== F1N160 (Ig-like domain-containing protein) in Bos taurus ==

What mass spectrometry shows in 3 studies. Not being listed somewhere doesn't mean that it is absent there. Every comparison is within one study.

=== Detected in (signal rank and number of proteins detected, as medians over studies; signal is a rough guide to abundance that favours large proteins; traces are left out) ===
* submandibular gland — #210 of 3100 (1 study)
* cottage cheese (microbial community with Bos taurus) — #170 of 700 (1 study)
* yogurt (microbial community with Bos taurus) — #220 of 580 (1 study)
* milk — #260 of 410 (1 study)